Title: Tr-type G domain-containing protein (A0A287T025), Hordeum vulgare

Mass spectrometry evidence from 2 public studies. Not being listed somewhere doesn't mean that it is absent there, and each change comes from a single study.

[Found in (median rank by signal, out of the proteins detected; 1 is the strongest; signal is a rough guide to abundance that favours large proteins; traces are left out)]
root — no. 260 of 1900 (1 study)
shoot — no. 320 of 1800 (1 study)
root tip — no. 520 of 3900 (1 study)

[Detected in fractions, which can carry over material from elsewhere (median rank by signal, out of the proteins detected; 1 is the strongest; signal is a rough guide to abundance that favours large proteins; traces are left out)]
root tip, chromosome-depleted fraction — no. 490 of 4200 (1 study)
root tip, chromosomes — no. 480 of 3400 (1 study)